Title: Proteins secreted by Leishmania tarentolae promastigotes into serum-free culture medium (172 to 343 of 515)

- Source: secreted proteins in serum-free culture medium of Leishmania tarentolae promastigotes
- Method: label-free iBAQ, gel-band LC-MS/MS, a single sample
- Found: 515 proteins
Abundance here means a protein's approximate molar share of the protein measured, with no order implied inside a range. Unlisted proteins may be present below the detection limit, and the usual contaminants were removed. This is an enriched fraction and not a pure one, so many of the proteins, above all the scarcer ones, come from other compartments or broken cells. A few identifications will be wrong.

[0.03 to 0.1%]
Gene or accession,Name
A0A088RST1,"Protein sorting protein, putative"
A0A1E1IRP4,DNA/RNA-binding protein Alba-like domain-containing protein
A0A1E1J0K7,"40S ribosomal protein S17, putative"
A0A1E1J180,"Aspartyl aminopeptidase,putative,metallo-peptidase, Clan MH, Family M20"
A0A1E1J905,Putative EIF3-interacting protein-like protein
A2CIM6,Glucose-6-phosphate 1-dehydrogenase
A4H4D9,Putative dipeptidyl-peptidase III
A4H515,Uncharacterized protein
A4H716,Putative carboxypeptidase
A4HC34,Proteasome subunit alpha type
A4HCZ3,T-complex protein 1 subunit gamma
A4HFS1,Snf7-like protein
A4HFW1,Putative trypanothione synthetase
A4HHL6,Rab GDP dissociation inhibitor
A4HJ18,TDR1 protein
A4HKQ5,CD protein
A4HLW4,Putative carboxypeptidase
A4HS26,Putative beta-fructofuranosidase
A4HSP4,Histone H4
A4HSP6,Uncharacterized protein
A4HVW1,Uncharacterized protein
A4HVX3,Proteasome subunit alpha type
A4HX65,Uncharacterized protein
A4HXQ3,"Protein kinase, putative"
A4HXZ5,Putative prolyl-tRNA synthetase
A4I253,Heat shock protein 70-related protein
A4I2Y7,"Glycosomal phosphoenolpyruvate carboxykinase, putative"
A4I426,Glutamate dehydrogenase
A4I574,"Aspartyl-tRNA synthetase, putative"
A4I8P2,Thiol-dependent reductase 1
A4IA34,DNA/RNA-binding protein Alba-like domain-containing protein
A4IC14,"Peptidyl-prolyl cis-trans isomerase (Cyclophilin-40), putative"
A4ICB5,"Prolyl oligopeptidase, putative"
A4ID08,Eukaryotic translation initiation factor 3 subunit I
A4IDT2,Uncharacterized protein
A7YBW7,Protein disulfide-isomerase
asat,Aspartate aminotransferase
E9ADT0,"U-box domain protein, putative"
E9ADY5,"ATP-dependent Clp protease subunit, heat shock protein 100 (HSP100), putative"
E9AFW0,Proteasome subunit alpha type
E9AGU0,Phosphoglycerate kinase
E9AHZ7,"2,3-bisphosphoglycerate-independent phosphoglycerate mutase"
E9AK98,Putative RNA-binding protein
E9ALE1,RRM domain-containing protein
E9ALV8,Putative tryparedoxin
E9AMT5,Metal-dependent protein hydrolase
E9ANF6,"Seryl-tRNA synthetase, putative"
E9ASP5,Putative 40S ribosomal protein S9
E9AT12,Glyceraldehyde-3-phosphate dehydrogenase
E9AXW8,"Serine/threonine-protein kinase, putative"
E9B0L2,Prefoldin subunit
E9B2H5,Profilin
E9B3B0,Putative chaperonin alpha subunit
E9B5Q7,Mitochondrial import inner membrane translocase subunit TIM50
E9B6Q7,"60S ribosomal protein L23, putative"
E9B6R4,"T-complex protein 1, eta subunit, putative"
E9B7W6,"Elongation initiation factor 2 alpha subunit, putative"
E9B8P8,"Glutamine synthetase, putative"
E9BDN2,Aconitate hydratase
E9BH82,"3-hydroxy-3-methylglutaryl-CoA synthase, putative"
E9BLJ6,"p22 protein, putative"
E9BM56,RNA-binding protein 42 (RNA-binding motif protein 42)
E9BSX3,CS domain family protein
E9BTK8,"Translation elongation factor 1-beta, putative"
E9BTV8,Tyrosine aminotransferase
GAPC,"Glyceraldehyde-3-phosphate dehydrogenase, cytosolic"
gp63,Leishmanolysin
GPD,"Glycerol-3-phosphate dehydrogenase [NAD(+)], glycosomal"
H9D0Z4,Aspartate carbamoyltransferase
KMP-11C,Kinetoplastid membrane protein 11C
LBRM_21_0310,Phosphotransferase
LBRM_34_2300,Putative aminopeptidase P
LMJF_13_0090,"Metallo-peptidase, Clan MA(E), family 32"
LMJF_15_1450,Proliferating cell nuclear antigen
LMJF_23_1480,Putative alanine racemase
LMJF_24_2060,Transketolase
LMXM_16_0230,Protein tyrosine phosphatase-like protein
LMXM_36_3840,Putative glycyl tRNA synthetase
LPG3,Endoplasmin homolog
P36982,Protein phosphatase 2C
P84066,Putative D-tyrosyl-tRNA(Tyr) deacylase 2
pgam,Cofactor-independent phosphoglycerate mutase
PGKB/PGKC,"Phosphoglycerate kinase, cytosolic"
Q27679,Adenine phosphoribosyltransferase
Q4JHM7,Histone H2B
Q4Q055,Putative eukaryotic translation initiation factor 3 subunit 8
Q4Q063,"Putative T-complex protein 1, theta subunit"
Q4Q0M2,Putative phosphoribosylpyrophosphate synthetase
Q4Q116,Hs1vu complex proteolytic subunit-like
Q4Q1J6,Putative developmentally regulated GTP-binding protein 1
Q4Q1Y7,Eukaryotic translation initiation factor 6
Q4Q276,Uncharacterized protein
Q4Q349,P25-alpha
Q4Q3M1,Putative 40S ribosomal protein S13
Q4Q404,Putative small GTP-binding protein Rab18
Q4Q449,Putative mitogen activated protein kinase
Q4Q504,Putative ribosomal protein L27
Q4Q5J4,60S ribosomal protein L18a
Q4Q8E6,Glucose-regulated protein 78
Q4Q8G4,Putative ribosomal protein S20
Q4Q8H2,Uncharacterized protein
Q4Q8K1,Serine/threonine-protein phosphatase
Q4Q956,Prefoldin subunit 3
Q4Q9B2,Glutathione peroxidase
Q4QAA9,Putative 60S ribosomal protein L12
Q4QAN0,Putative dynein light chain
Q4QC89,Putative 40S ribosomal protein S23
Q4QDX9,Putative 60S ribosomal protein L10a
Q4QFK7,Putative ubiquitin/ribosomal protein S27a
Q4QGR8,Putative cysteinyl-tRNA synthetase
Q4QH56,Proteasome subunit alpha type
Q4QH98,Putative rab1 small GTP-binding protein
Q4QHC3,Putative small GTP-binding protein Rab11
Q4QIY1,Putative cell cycle associated protein MOB1
Q4QJ20,Putative 60S ribosomal protein L23a
Q6IMM3,ADP-ribosylation factor 1
Q9N9V3,Putative ribosomal protein L10
Q9N9V5,Putative 40S ribosomal protein S33
RPL11,Large ribosomal subunit protein uL5
RPS25,Small ribosomal subunit protein eS25

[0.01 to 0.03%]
Gene or accession,Protein name
A4H599,Superoxide dismutase
A4H5S5,Elongation factor-1 gamma
A4H746,40S ribosomal protein S12
A4H9C0,Putative serine/threonine protein phosphatase type 5
A4HEM2,Putative 60S ribosomal protein L7
A4HHQ5,Putative serine/threonine-protein kinase
A4HI66,Importin subunit alpha
A4HMA7,Putative proteasome activator protein pa26
A4HST3,Putative 60S ribosomal protein L19
A4HT18,Coproporphyrinogen III oxidase
A4HUP4,DUF1861 family protein
A4HVW6,Uncharacterized protein
A4HWA1,Uncharacterized protein
A4HXM8,Diphosphomevalonate decarboxylase
A4I1F4,"Aldehyde dehydrogenase, mitochondrial"
A4I212,Glutathione peroxidase
A4I2T4,"Arginyl-tRNA synthetase, putative"
A4I4A3,Cofilin-like protein
A4I971,Macrophage migration inhibitory factor-like protein
A4ICV5,"Proteasome beta 2 subunit, putative"
A7UFH4,Glucose-6-phosphate 1-dehydrogenase
ALDH2,"Aldehyde dehydrogenase, mitochondrial"
E9AE09,Nodulin-like domain-containing protein
E9AFJ4,Glycosomal membrane protein
E9AMS8,Oligopeptidase B
E9AN57,"GP63, leishmanolysin"
E9AWR7,Malic enzyme
E9AZ36,ATP-dependent RNA helicase
E9B602,"Short chain dehydrogenase, putative"
E9BF34,NTF2 domain-containing protein
E9BIK7,Hypothetical_protein_conserved
E9BMV1,Nucleosome assembly protein-like protein
E9BPK6,Isocitrate dehydrogenase
H9ABU0,Uracil phosphoribosyltransferase
LMAJ006828,Oxygen-dependent coproporphyrinogen-III oxidase
LMJF_16_0540,Putative aspartate carbamoyltransferase
LMJF_22_1460,I/6 autoantigen-like protein
LMJF_28_1970,Putative ribose 5-phosphate isomerase
LMJF_31_1070,Biotin/lipoate protein ligase-like protein
LMJF_32_0750,Putative RNA binding protein
LMJF_36_3840,Putative glycyl tRNA synthetase
Q18L52,Phosphogluconate dehydrogenase
Q4Q2E3,Nucleolar protein family a member-like protein
Q4QBH2,Peroxidoxin
Q4QC07,Putative centromere/microtubule binding protein cbf5
Q4QC87,T-complex protein 1 subunit delta
Q4QFG7,protein-serine/threonine phosphatase
Q4QHG6,Mitogen-activated protein kinase
Q4QHJ8,Putative mitogen-activated protein kinase
Q4QHR7,Putative eukaryotic translation initiation factor 2 subunit
Q94UZ5,26 kDa guide RNA binding protein
Q9NJI5,Hypoxanthine-guanine phosphoribosyltransferase